== N5-carboxyaminoimidazole ribonucleotide mutase (purE) in Bacillus subtilis [P12044] ==

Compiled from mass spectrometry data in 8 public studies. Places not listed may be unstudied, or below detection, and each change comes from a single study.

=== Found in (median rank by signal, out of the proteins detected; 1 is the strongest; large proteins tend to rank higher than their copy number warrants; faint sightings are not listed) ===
pellicle biofilm | #460 of 2500 (1 study)
cultured cells | #540 of 1600 (4 studies, 320 to 1100)
spores and germinating cells | #990 of 1500 (1 study)
spores | #1200 of 1800 (1 study)

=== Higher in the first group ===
30 min at 54 °C vs before heat shock, ymcA deletion — Bacillus subtilis cultures grown in LB medium at 37 °C — 4.3x (n=3)
60 min at 54 °C vs before heat shock, ymcA deletion — Bacillus subtilis cultures grown in LB medium at 37 °C — 7.5x (n=3)
transition phase vs late exponential phase, wild type — Bacillus subtilis 168 cells grown in LB — 1.8x (n=4)
transition phase vs late exponential phase, ymcA deletion — Bacillus subtilis 168 cells grown in LB — 3.2x (n=4)
transition phase vs late exponential phase, (p)ppGpp0 mutant — Bacillus subtilis 168 cells grown in LB — 1.6x (n=4)
transition phase vs late exponential phase, (p)ppGpp0 ymcA double mutant — Bacillus subtilis 168 cells grown in LB — 2.1x (n=4)
20 h vs 8 h of biofilm growth — pellicle biofilm of Bacillus subtilis NCIB 3610 — 2.6x (n=3)

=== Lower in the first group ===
ymcA deletion vs (p)ppGpp0 parent, late exponential phase — Bacillus subtilis 168 cells grown in LB — 2.1x (n=4)